**VC_A1054 NAD(P)-bd_dom domain-containing protein, Vibrio cholerae**

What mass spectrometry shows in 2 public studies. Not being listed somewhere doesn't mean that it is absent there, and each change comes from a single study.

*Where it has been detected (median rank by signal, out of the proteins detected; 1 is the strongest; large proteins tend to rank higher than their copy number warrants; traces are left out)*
cultured cells: rank 860 of 2200 (1 study)

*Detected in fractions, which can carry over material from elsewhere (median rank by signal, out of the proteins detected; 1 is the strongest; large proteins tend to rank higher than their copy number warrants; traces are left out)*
cultured cells, membranes: rank 500 of 1700 (1 study)

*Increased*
Vibrio cholerae cells | rpoN knockout vs wild type | 2.5x (n=4)
Vibrio cholerae cells | luxO knockout vs wild type | 2.1x (n=4)
Vibrio cholerae N16961 cells | hapR complemented vs parent strain | 1.9x (n=4)

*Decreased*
Vibrio cholerae cells | luxO and hapR double knockout vs luxO knockout | 2.7x (n=4)